Title: SALL1 (Sal-like protein 1), Homo sapiens [Q9NSC2]

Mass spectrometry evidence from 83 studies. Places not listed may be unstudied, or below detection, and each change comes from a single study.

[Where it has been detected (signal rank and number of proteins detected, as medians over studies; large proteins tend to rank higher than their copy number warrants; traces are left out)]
  hCMEC/D3 cells: rank 700 of 3200 (1 study)
  NT2-D1 cells: rank 870 of 4800 (1 study)
  hESC-derived organoids: rank 1400 of 7200 (1 study)
  D283 Med cells: rank 1700 of 9600 (1 study)
  1411H cells: rank 790 of 2100 (1 study)
  iPSC-derived cardiac cells: rank 1800 of 6800 (1 study)
  neural progenitor cells: rank 2000 of 7300 (3 studies, 1400 to 3200)
  K029A cells: rank 2100 of 6300 (1 study)
  iPSC-derived cardiomyocytes: rank 3200 of 8600 (2 studies, 2600 to 3800)
  diffuse intrinsic pontine glioma cells: rank 2200 of 4100 (1 study)
  induced pluripotent stem cells: rank 3300 of 7800 (11 studies, middle half 2700 to 4100)
  embryoid bodies: rank 3200 of 7200 (1 study)
  iPS cells: rank 2400 of 3800 (2 studies, 2200 to 2600)
  embryonic stem cells: rank 3800 of 9000 (3 studies, 2900 to 4100)
  neural stem cells: rank 3700 of 8400 (2 studies, 2000 to 5400)
  iPSC-derived neural cells: rank 3800 of 8300 (1 study)
  iPSC-derived neuronal cells: rank 3700 of 7600 (1 study)
  renal proximal tubular epithelial cells (Homo sapiens with BK polyomavirus): rank 3400 of 6400 (1 study)
  foreskin fibroblasts: rank 4100 of 9000 (1 study)
  TT cells: rank 4100 of 8100 (1 study)
  GSC456 glioblastoma stem cells: rank 3900 of 7000 (1 study)
  H9 embryonic stem cells: rank 3200 of 4600 (1 study)
  ovarian clear cell carcinoma cells: rank 3800 of 6100 (1 study)
  HEK293T cells: rank 4200 of 7600 (9 studies, middle half 3700 to 4800)
  induced neurons: rank 4600 of 7800 (2 studies, 3100 to 6000)
  HEK293 cells: rank 4400 of 7100 (3 studies, 4000 to 4700)
  U-87 MG cells: rank 5200 of 7900 (2 studies, 4500 to 5800)
  renal proximal tubular epithelial cells: rank 5200 of 7500 (1 study)
  Flp-In T-REx 293 cells: rank 5500 of 8300 (1 study)
  trophectoderm-like cells: rank 5800 of 8600 (1 study)
  lentoid bodies: rank 5900 of 8700 (1 study)
  HCT116 cells: rank 7200 of 11000 (1 study)

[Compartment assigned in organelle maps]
  nucleus: NCI-H727 cells, HEK293 cells
  nucleoplasm: HEK293 cells

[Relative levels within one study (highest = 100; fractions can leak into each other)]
  bone cancer cell lines 100, endometrium cancer cell lines 62, central nervous system cancer cell lines 51, soft tissue cancer cell lines 47, down to pleura cancer cell lines 14
  embryoid bodies 100, induced pluripotent stem cells 47, foreskin fibroblasts 20
  embryoid bodies 100, embryonic stem cells 82, foreskin fibroblasts 54
  embryonic stem cells 100, embryoid bodies 66, foreskin fibroblasts 56
  TT cells 100, KYSE-270 cells 25, COR-L24 cells 10
  induced pluripotent stem cells 100
  HEK293T cells 100, CAL-33 cells 21, Jurkat cells 14, SK-N-AS cells 9
  fractions of neural stem cells: nucleus 100, whole 18, cytosol 6

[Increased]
  embryoid bodies differentiated from human hi12 iPSCs vs human hi12 induced pluripotent stem cells; embryoid bodies vs iPSCs: 2.1x (n=3)
  human HEK293T cells; chronic heat stress 39 °C for 1 day vs 37 °C, wild type: 2.5x (n=3)
  human HEK293T cells; chronic heat stress 39 °C for 4 days vs 37 °C, wild type: 1.7x (n=3)
  human HEK293T cells; cPDS vs untreated: 2.4x (n=5)
  human HepG2 cells; JMJD5 knockout vs wild type: 1.6x (n=3)
  human induced pluripotent stem cells 201B7 vs human dermal fibroblasts HDF1388 in culture; iPSC 201B7 vs parental dermal fibroblasts: quantified only in iPSC (n=3)
  human Ff-I01 iPSCs differentiated into hepatocyte-like cells in 2D culture; day 4 of differentiation vs day 0 iPSCs: 2x (n=2)
  human Ff-I01 iPSCs differentiated into hepatocyte-like cells in 2D culture; day 7 of differentiation vs day 0 iPSCs: 1.8x (n=3)
  human Ff-I01 iPSCs differentiated into hepatocyte-like cells in 2D culture; day 9 of differentiation vs day 0 iPSCs: 1.5x (n=3)
  human MD55A3 melanoma cells; IFNγ (250 U/ml, 48 h) vs untreated: 9.2x (n=2)

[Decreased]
  cortical neurons differentiated from human induced pluripotent stem cells vs neural progenitor cells differentiated from human induced pluripotent stem cells; neurons vs neural progenitor cells: 5.7x (n=6)
  10-week cortical organoids differentiated from human induced pluripotent stem cells vs human induced pluripotent stem cells (UCLiOO017-A-1 line); cortical organoids (IDMA medium) vs undifferentiated iPSCs: quantified only in iPSC (n=3)
  human neural stem cells differentiated in culture for 14 days vs human neural stem cells in culture; 14 days of differentiation (PBS) vs undifferentiated: 1.9x (n=3)
  embryoid bodies differentiated from human HS980 embryonic stem cells vs human HS980 embryonic stem cells; embryoid body differentiation vs undifferentiated stem cells: 1.5x (n=3)
  human H9 embryonic stem cells grown on Matrigel after passage on mouse feeder fibroblasts; DAP5 shRNA knockdown vs non-targeting shRNA: 3x (n=4)
  human HEK293 cells; ATP5F1B knockout vs wild type: 2x (n=3)
  human HEK293 wild-type cells; hypoxia (1% O2, 1 week) vs normoxia (21% O2): 1.7x (n=3)
  induced hepatocytes differentiated from human iPSCs in culture vs human induced pluripotent stem cells; induced hepatocytes vs iPSCs, both control: 4.9x (n=5)
  human hiPSC-derived Ngn2-induced neurons vs human hiPSCs; Ngn2-induced neurons (18 days) vs hiPSCs: 3.1x (n=2)
  H9 human embryonic stem cells differentiating into induced neurons by NGN2 induction; day 1 vs day 0 of neuronal differentiation: 1.8x (n=2)
  H9 human embryonic stem cells differentiating into induced neurons by NGN2 induction; day 2 vs day 0 of neuronal differentiation: 3.1x (n=2)
  H9 human embryonic stem cells differentiating into induced neurons by NGN2 induction; day 4 vs day 0 of neuronal differentiation: 4x (n=2)
  H9 human embryonic stem cells differentiating into induced neurons by NGN2 induction; day 6 vs day 0 of neuronal differentiation: 3.6x (n=2); this study has 3 more such comparisons
  human iPSC-derived cells carrying doxycycline-inducible NGN2, cultured feeder-free; day 7 of neuronal induction vs undifferentiated iPSCs: 3.8x (n=3)
  human iPSC-derived cells carrying doxycycline-inducible NGN2, cultured feeder-free; day 14 of neuronal induction vs undifferentiated iPSCs: 2.8x (n=3)
  human iPSC-derived cardiomyocytes; day 60 vs day 5 of maturation, wild type: 16x (n=3)
  human iPSC-derived cardiomyocytes; day 60 vs day 5 of maturation, cTnC D65A mutant: 34x (n=3)
  human induced pluripotent stem cells differentiated into keratinocytes in culture; day 17 of differentiation vs day 0: quantified only in Day 0 (n=5)
  human KOLF2.1J iPSCs differentiated into neurons in culture; day 7 of neuronal differentiation vs undifferentiated iPSCs: 2.3x (n=5)
  human KOLF2.1J iPSCs differentiated into neurons in culture; day 10 of neuronal differentiation vs undifferentiated iPSCs: 4.5x (n=5)
  human KOLF2.1J iPSCs differentiated into neurons in culture; day 14 of neuronal differentiation vs undifferentiated iPSCs: 3.3x (n=5)
  human KOLF2.1J iPSCs differentiated into neurons in culture; day 21 of neuronal differentiation vs undifferentiated iPSCs: 4.6x (n=5)
  human NGN3-inducible iPSC-derived neurons (NGN3m line) differentiated in culture; day 5 vs day 3 of doxycycline-induced NGN3 differentiation: 2.3x (n=3)
  human Ff-I01 iPSCs differentiated into hepatocyte-like cells in 2D culture; day 13 of differentiation vs day 0 iPSCs: 2x (n=3)
  human Ff-I01 iPSCs differentiated into hepatocyte-like cells in 2D culture; day 17 of differentiation vs day 0 iPSCs: 2.3x (n=2)
  human Ff-I01 iPSCs differentiated into hepatocyte-like cells in 2D culture; day 21 of differentiation vs day 0 iPSCs: 3x (n=3)
  human ReNcell neural stem cells differentiated into neurons; day 18 vs day 0 of neuronal induction, 2D culture: 1.9x (n=2)
  human ReNcell neural stem cells differentiated into neurons; day 8 vs day 0 of neuronal induction, 3D culture: 1.5x (n=2)
  human ReNcell neural stem cells differentiated into neurons; day 18 vs day 0 of neuronal induction, 3D culture: 1.6x (n=2)
  human U251 glioblastoma cells under continuous temozolomide treatment; temozolomide for 3 days vs untreated: 2.2x (n=5)
  human U251 glioblastoma cells under continuous temozolomide treatment; temozolomide for 6 days vs untreated: 2x (n=5)
  human U251 glioblastoma cells under continuous temozolomide treatment; temozolomide for 10 days vs untreated: 2x (n=5)
  human U251 glioblastoma cells under continuous temozolomide treatment; temozolomide for 13 days vs untreated: 1.7x (n=5)
  human U251 glioblastoma cells under continuous temozolomide treatment; temozolomide for 21 days vs untreated: 2.3x (n=5)
  human VL-17A cells (HepG2 derivative overexpressing alcohol dehydrogenase and CYP2E1); 100 mM ethanol for 48 h vs untreated: 1.6x (n=5)
  human WERI-RB1 retinoblastoma cells; etoposide-resistant WERI-ETOR vs parental WERI-RB1: 2.4x (n=5)

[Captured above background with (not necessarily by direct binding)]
  streptavidin BioID pull-downs from human HEK293 T-REx Flp-In cells; BirA*-CAPAM pull-down vs NLS-BirA*: 2.3x (n=3)
  streptavidin BioID pull-downs from human HEK293 T-REx Flp-In cells; METTL3-BirA* (C-terminal) pull-down vs BirA* alone: 3.4x (n=4)
  streptavidin BioID pull-downs from human HEK293 T-REx Flp-In cells; METTL3-BirA* (C-terminal) pull-down vs NLS-BirA*: 3.4x (n=4)
  anti-FLAG pull-downs from human HAP1 cells; HDAC1-FLAG pull-down vs control pull-down: quantified only in HDAC1-FLAG (n=3)
  streptavidin pull-downs of biotinylated proteins from human HEK293 (Flp-In T-REx) cells expressing PSMA4-miniTurbo vs streptavidin pull-downs of biotinylated proteins from human HEK293 (Flp-In T-REx) cells expressing miniTurbo alone; PSMA4-miniTurbo pull-down vs miniTurbo-only control pull-down, both untreated: 2.1x (n=4)
  streptavidin pull-downs from human HEK293T cells transiently expressing BirA* fusion proteins; HDAC1-BirA* pull-down vs BirA*-NLS: 2.7x (n=3)
  streptavidin pull-downs from human HEK293T cells transiently expressing BirA* fusion proteins; BirA*-CoREST1 pull-down vs BirA*-NLS: 2.4x (n=3)
  streptavidin pull-downs from human HEK293T cells transiently expressing BirA* fusion proteins; BirA*-PHF21A pull-down vs BirA*-NLS: 3.1x (n=3)
  streptavidin pull-downs of biotinylated proteins from human HEK293T cells; N-terminal BirA-PAX3-FOXO1 proximity labelling vs BirA alone: quantified only in N-BirA PAX3-FOXO1 (n=4)
  streptavidin pull-downs of biotinylated proteins from human HEK293T cells; C-terminal BirA-PAX3-FOXO1 proximity labelling vs BirA alone: quantified only in C-BirA PAX3-FOXO1 (n=4)
  BioID streptavidin pull-downs from human HEK293T cells; TRMT112-BirA* pull-down vs BirA* alone: 5.8x (n=5)
  streptavidin pull-downs of biotinylated proteins from human HEK293T cells expressing miniTurbo fusions; ZNF746 miniTurbo pull-down (DMSO) vs NLS-miniTurbo control: quantified only in ZNF746 DMSO (n=3)
  anti-FLAG pull-downs from nuclear extract of human induced pluripotent stem cells; MBD3-3xFLAG pull-down vs untagged control pull-down: quantified only in MBD3-FLAG (n=3)
  anti-GATA4 pull-downs from nuclear extracts of human iPSC-derived cardiac progenitors; anti-GATA4 pull-down from wild-type vs GATA4-knockout cells: 15x (n=3)
  streptavidin pull-downs from human U2OS cells expressing myc-BirA* constructs; myc-BirA*-TLE1 proximity labelling vs myc-BirA* alone: quantified only in TLE1 bait (n=2)
  immunoprecipitates from human U2OS cells; anti-SUMO2/3 IP vs control IgG IP, in SENP3 knockout cells: quantified only in KO SUMO2/3 IP (n=3)

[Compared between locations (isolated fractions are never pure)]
  Homo sapiens; foreskin fibroblasts vs H9 embryonic stem cells: 1.5x lower (n=3)
  Homo sapiens; foreskin fibroblasts vs HS980 embryonic stem cells: 1.8x lower (n=3)
  Homo sapiens; HUVECs vs iPSCs: quantified only in iPSC (n=3)
  human neural stem cells; nucleus vs whole cell input: 5.1x higher (n=4)
  human neural stem cells; nucleus vs cytosol: 15x higher (n=4)

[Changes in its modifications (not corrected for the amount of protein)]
  S1096 phosphorylation (Q9NSC2): human pluripotent stem cells differentiating into cerebral organoids; 4 days vs 0 min of differentiation: 1.4x lower (n=4)
  S1198 phosphorylation (Q9NSC2): human cardiac myocytes (HCM) in culture; 10% serum (10 min) vs untreated: 2.4x higher (n=4)
  S1198 phosphorylation (Q9NSC2): human ML-1 cells; 10% serum (10 min) vs untreated: 1.6x higher (n=4)
  S1198 phosphorylation (Q9NSC2): human pluripotent stem cells differentiating into cerebral organoids; 8 days vs 0 min of differentiation: 2.1x lower (n=4)
  S269 phosphorylation (Q9NSC2): human cardiac myocytes (HCM) in culture; 10% serum (10 min) vs untreated: 19x lower (n=4)
  S583 phosphorylation (Q9NSC2): human cardiac myocytes (HCM) in culture; 10% serum (10 min) vs untreated: 14x higher (n=4)
  S586 phosphorylation (Q9NSC2): human pluripotent stem cells differentiating into cerebral organoids; 4 days vs 0 min of differentiation: 1.6x lower (n=4)
  S586 phosphorylation (Q9NSC2): human pluripotent stem cells differentiating into cerebral organoids; 8 days vs 0 min of differentiation: 2x lower (n=4)
  S593 phosphorylation (Q9NSC2): human pluripotent stem cells differentiating into cerebral organoids; 8 days vs 0 min of differentiation: 1.9x lower (n=4)
  S941 phosphorylation (Q9NSC2): human pluripotent stem cells differentiating into cerebral organoids; 8 days vs 0 min of differentiation: 2.3x lower (n=4)
  S961 phosphorylation (Q9NSC2): human pluripotent stem cells differentiating into cerebral organoids; 8 days vs 0 min of differentiation: 1.8x lower (n=4)